eef1d (Apolipoprotein A4), Xenopus tropicalis

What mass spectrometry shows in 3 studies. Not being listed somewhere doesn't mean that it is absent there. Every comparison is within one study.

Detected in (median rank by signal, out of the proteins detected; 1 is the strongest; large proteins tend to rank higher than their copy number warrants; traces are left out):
- embryo [#84 of 1900 (1 study)]
- toe tip [#360 of 2300 (1 study)]
- toe tip with claw [#360 of 2100 (1 study)]
- back skin [#460 of 2100 (1 study)]

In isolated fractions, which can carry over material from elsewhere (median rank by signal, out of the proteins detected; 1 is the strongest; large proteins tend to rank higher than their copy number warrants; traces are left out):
- skin, stratum corneum [#310 of 1200 (1 study)]